## Homo sapiens VPS26C – Vacuolar protein sorting-associated protein 26C (entries 1 to 184 of 369)

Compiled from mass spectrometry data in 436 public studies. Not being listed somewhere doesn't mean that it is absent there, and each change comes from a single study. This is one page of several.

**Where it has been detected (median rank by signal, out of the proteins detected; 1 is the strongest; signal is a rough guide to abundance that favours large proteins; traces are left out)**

* lung microvascular endothelial cells  #1000 of 4600 (1 study)
* iPSC-derived retinal pigment epithelium  #1400 of 7600 (1 study)
* microglia  #1800 of 7200 (1 study)
* iPSC-derived endothelial cells  #1700 of 6700 (1 study)
* retinal pigment epithelium  #2000 of 7100 (1 study)
* articular chondrocytes  #2000 of 7200 (1 study)
* skeletal muscle myotubes  #1400 of 3400 (2 studies, 1400 to 1500)
* iPSC-derived macrophages  #1800 of 5300 (3 studies, 1000 to 2200)
* 2-cell embryo  #2000 of 6100 (1 study)
* cardiac endothelial cells  #2500 of 8400 (1 study)
* neutrophils  #1500 of 3200 (3 studies, 1200 to 1900)
* leukemic stem/progenitor cells  #2500 of 7800 (1 study)
* monocytes  #1500 of 2800 (1 study)
* TIG-3 cells  #2300 of 6700 (1 study)
* skin mast cells  #1500 of 2900 (1 study)
* germinal vesicle oocytes  #2200 of 6000 (1 study)
* monocytes (Homo sapiens with Zika virus)  #1500 of 2800 (1 study)
* monocyte-derived macrophages  #2200 of 5700 (6 studies, 1900 to 4000)
* HUVEC  #2500 of 7500 (4 studies, 1300 to 3300)
* kidney tubules  #2100 of 5000 (1 study)
* soleus muscle  #2200 of 5800 (1 study)
* sputum  #1500 of 2600 (1 study)
* aortic endothelial cells  #2800 of 8600 (1 study)
* telencephalic organoids  #2300 of 5900 (1 study)
* low-density neutrophils  #1700 of 3200 (1 study)
* placenta  #1500 of 2500 (1 study)
* mobilized peripheral blood CD34+ cells  #2800 of 8300 (1 study)
* CA1 region of hippocampus  #2300 of 5300 (1 study)
* bone marrow mesenchymal stromal cells  #2200 of 4800 (2 studies, 1700 to 2600)
* adipose tissue mast cells  #1700 of 3000 (1 study)
* liver endothelial cells  #2900 of 8400 (1 study)
* AML blasts  #2400 of 5800 (2 studies, 2200 to 2600)
* skin-derived mast cells  #2000 of 4100 (1 study)
* BJ fibroblasts  #1600 of 2500 (1 study)
* lung endothelial cells  #2900 of 8500 (1 study)
* meibomian gland carcinoma cells  #2000 of 3800 (1 study)
* brain endothelial cells  #3000 of 8500 (1 study)
* brown adipocytes  #1800 of 3100 (1 study)
* blood outgrowth endothelial cells  #2900 of 8300 (1 study)
* cultured adipocytes  #2500 of 6000 (1 study)
* colon mucosa  #2300 of 4900 (1 study)
* placenta barrier model  #2800 of 7000 (1 study)
* MRC-5 cells  #2300 of 4700 (2 studies, 1900 to 2700)
* peripheral blood leukemia cells  #2500 of 5600 (3 studies, 2500 to 2600)
* skin organoid epidermis  #2800 of 7100 (1 study)
* kidney endothelial cells  #3100 of 8500 (1 study)
* synovial fibroblasts  #2600 of 6000 (1 study)
* kidney cortex  #2700 of 6200 (1 study)
* parietal cortex  #2100 of 3700 (1 study)
* HFFF2 cells (Homo sapiens with Human betaherpesvirus 5)  #2900 of 6800 (1 study)
* internal thoracic artery endothelial cells  #1900 of 3000 (1 study)
* lung adenocarcinoma cells  #2900 of 7100 (2 studies, 2700 to 3100)
* HFFF-TERT fibroblasts (Homo sapiens with Human betaherpesvirus 5)  #2900 of 7000 (2 studies, 2800 to 3000)
* iPSC-derived neurons  #3000 of 7500 (4 studies, 2500 to 4400)
* macrophages  #2100 of 3600 (2 studies, 1900 to 2300)
* bone marrow plasma cells  #2700 of 5900 (1 study)
* diffuse intrinsic pontine glioma cells  #2300 of 4100 (1 study)
* iPSC-derived microglia  #2500 of 5000 (2 studies, 1700 to 3400)
* fibroblasts (Homo sapiens with human cytomegalovirus)  #2900 of 6600 (1 study)
* colon goblet cells  #2900 of 6800 (1 study)
* monocyte-derived mature dendritic cells (Homo sapiens with Human alphaherpesvirus 1)  #2200 of 3900 (1 study)
* foreskin fibroblasts  #3000 of 7200 (1 study)
* circulating osteoprogenitor cells  #1900 of 2900 (1 study)
* peripheral blood AML blasts  #2700 of 5500 (1 study)
* mature monocyte-derived dendritic cells (Homo sapiens with human herpesvirus 1)  #2200 of 3800 (1 study)
* mature monocyte-derived dendritic cells (Homo sapiens with human herpesvirus 2)  #2200 of 3800 (1 study)
* lung  #2800 of 6100 (4 studies, 1500 to 3700)
* femoral artery  #2200 of 3600 (1 study)
* skull  #2400 of 4200 (2 studies, 1800 to 2900)
* Purkinje cells  #2100 of 3400 (1 study)
* liver sinusoidal endothelial cells  #3000 of 6800 (1 study)
* blood neutrophils  #2400 of 4100 (5 studies, 2000 to 2600)
* brain microvascular endothelial cells  #2700 of 5300 (3 studies, 2500 to 2900)
* mesenchymal stem cells  #2900 of 6300 (3 studies, 2300 to 4200)
* dental pulp stem cells  #2400 of 4400 (1 study)
* HEK293T cells (Homo sapiens with Severe acute respiratory syndrome coronavirus 2)  #2700 of 5200 (1 study)
* endothelial cells  #2500 of 4300 (1 study)
* cervical squamous cell carcinoma cells  #3000 of 6300 (1 study)
* adrenal gland  #3100 of 6900 (2 studies, 2600 to 3700)
* hepatic stellate cells  #3000 of 6400 (1 study)
* colon  #2600 of 4600 (4 studies, 1500 to 4000)
* HFFF2 cells  #3100 of 6700 (1 study)
* mammary xenograft tumor (Homo sapiens with Mus musculus)  #3400 of 8100 (1 study)
* melanoma  #3200 of 7300 (3 studies, 2300 to 3900)
* SW480 cells  #3500 of 8500 (3 studies, 3400 to 6100)
* kidney tubulointerstitium  #3100 of 6800 (1 study)
* jejunal mucosa  #3100 of 6400 (1 study)
* MRC-5 cells (Homo sapiens with Simian adenovirus Y25 with Severe acute respiratory syndrome coronavirus 2)  #2900 of 5900 (1 study)
* dermal fibroblasts  #2900 of 5900 (5 studies, 1900 to 3200)
* memory T cells  #2900 of 5500 (1 study)
* D283 Med cells  #3800 of 9600 (1 study)
* cerebellum  #2400 of 3900 (1 study)
* cultured breast cell line  #3200 of 6900 (1 study)
* CD34+ hematopoietic stem/progenitor cells  #3200 of 7000 (1 study)
* umbilical vein endothelial cells  #3100 of 6500 (1 study)
* skin fibroblasts  #2500 of 4300 (6 studies, 1500 to 3900)
* right atrial appendage  #2500 of 3900 (1 study)
* frontal cortex  #2900 of 5300 (2 studies, 2500 to 3200)
* low-grade serous ovarian cancer cells  #2300 of 3400 (1 study)
* pelvis  #2900 of 5400 (1 study)
* temporal lobe  #2400 of 3800 (1 study)
* peripheral blood leukocytes  #2500 of 4100 (1 study)
* valve interstitial cells  #3400 of 7600 (1 study)
* LGG275 astrocytoma cells  #2900 of 5300 (1 study)
* monocyte-derived mature dendritic cells  #2500 of 3900 (1 study)
* sperm  #2800 of 5000 (3 studies, 2800 to 5600)
* hippocampus  #2800 of 5000 (2 studies, 2400 to 3300)
* LNCaP cells  #3800 of 8800 (1 study)
* heart left ventricle  #3300 of 6800 (2 studies, 2200 to 4400)
* NCI-H660 cells  #3900 of 9500 (1 study)
* naive T cells  #3000 of 5400 (1 study)
* cardiac fibroblasts  #2500 of 3900 (1 study)
* T cells  #2900 of 5100 (1 study)
* HEK293T cells  #3300 of 6700 (12 studies, middle half 2600 to 4500)
* medulloblastoma tumor  #3700 of 8300 (1 study)
* premotor cortex  #2500 of 3700 (1 study)
* liver  #2900 of 5000 (10 studies, middle half 2700 to 3300)
* cerebral organoids  #3400 of 7200 (4 studies, 2600 to 5300)
* hepatocyte spheroids  #2500 of 3700 (1 study)
* THP-1 cells  #2700 of 4400 (3 studies, 2400 to 3200)
* U2OS cells  #3700 of 8300 (4 studies, 3200 to 5400)
* IMR-90 cells  #3500 of 7500 (1 study)
* hTERT RPE-1 cells  #3600 of 7800 (2 studies, 3100 to 4100)
* aortic smooth muscle cells  #3000 of 5300 (1 study)
* coronary artery endothelial cells  #2600 of 3900 (2 studies, 2100 to 3100)
* lung tumor  #3100 of 5800 (2 studies, 2200 to 4100)
* occipital cortex  #2500 of 3800 (1 study)
* monocyte-derived mature dendritic cells (Homo sapiens with Human alphaherpesvirus 2)  #2600 of 3900 (1 study)
* peripheral blood mononuclear cells  #3200 of 5900 (2 studies, 2800 to 3600)
* intermediate monocytes  #2600 of 4100 (1 study)
* stratum corneum  #2500 of 3500 (1 study)
* HFFF-TERT fibroblasts  #3400 of 6900 (2 studies, 3000 to 3800)
* skin  #2800 of 4700 (2 studies, 2400 to 3300)
* vertebra  #3100 of 5700 (1 study)
* BJ-5ta cells  #3300 of 6400 (1 study)
* SCC13 cells  #2800 of 4400 (1 study)
* white matter  #3500 of 6900 (1 study)
* hepatocytes  #2800 of 4500 (3 studies, 2400 to 3500)
* LS180 cells  #4400 of 11000 (1 study)
* SaOS-2 cells  #3500 of 7000 (1 study)
* pleura  #3100 of 5500 (1 study)
* cardiac organoids  #3100 of 5200 (2 studies, 2300 to 3800)
* THP-1 macrophages  #3100 of 5500 (5 studies, 3000 to 4200)
* jejunal enteroids  #3500 of 6700 (1 study)
* pancreas  #3300 of 6200 (3 studies, 1000 to 4200)
* AML cells  #3200 of 5800 (4 studies, 2500 to 3800)
* CD34+ bone marrow cells  #2700 of 4100 (1 study)
* entorhinal cortex  #2900 of 4800 (1 study)
* U-87 MG cells  #3800 of 7900 (2 studies, 3200 to 4300)
* HFFF-TERT fibroblasts (Homo sapiens with Vaccinia virus)  #3500 of 6900 (2 studies, 3300 to 3800)
* perirhinal cortex  #3000 of 4900 (1 study)
* myocardium  #3300 of 6000 (1 study)
* carotid atherosclerotic plaque  #2800 of 4400 (1 study)
* medulloblastoma  #3800 of 7700 (2 studies, 3600 to 3900)
* endometrium  #2700 of 4000 (1 study)
* A2780 cells  #3800 of 7600 (2 studies, 3700 to 3800)
* QBI-293 cells  #3600 of 7000 (1 study)
* U937 cells  #3100 of 5100 (2 studies, 1900 to 4300)
* hESC-derived organoids  #3700 of 7200 (1 study)
* jejunal enterocytes  #3400 of 6200 (1 study)
* coronary artery smooth muscle cells  #2800 of 4000 (1 study)
* iPSC-derived astrocytes  #3600 of 6800 (3 studies, 2700 to 3800)
* OCI-AML3 cells  #2900 of 4300 (1 study)
* mesangial cells  #3600 of 6800 (1 study)
* temporal cortex  #3200 of 5300 (1 study)
* differentiated neural progenitor cells  #3400 of 5900 (1 study)
* cancer-associated fibroblasts  #3600 of 6700 (2 studies, 3200 to 4100)
* T47D cells  #3300 of 5600 (1 study)
* WaGa cells (Homo sapiens with Merkel cell polyomavirus)  #2900 of 4200 (1 study)
* endothelial colony forming cells  #4000 of 8300 (1 study)
* K029A cells  #3500 of 6300 (1 study)
* trophectoderm-like cells  #4100 of 8600 (1 study)
* organotypic epidermis  #3700 of 6700 (1 study)
* MV4-11 cells  #3800 of 7400 (3 studies, 3600 to 4000)
* Panc-1 cells  #3600 of 6600 (5 studies, 2600 to 5200)
* heart  #2900 of 4200 (1 study)
* HT-1080 cells  #4100 of 8200 (3 studies, 3100 to 4100)
* pancreatic tumor  #4100 of 8200 (2 studies, 3800 to 4400)
* cerebral cortex  #3600 of 6200 (2 studies, 3200 to 3900)
* SUM159PT cells  #3400 of 5600 (3 studies, 3300 to 4800)
* colorectal tumor  #4500 of 10000 (1 study)
* Flp-In 293 cells  #4000 of 7700 (1 study)
* A549 cells (Homo sapiens with Influenza B virus)  #3300 of 5300 (1 study)
* GSC456 glioblastoma stem cells  #3800 of 7000 (1 study)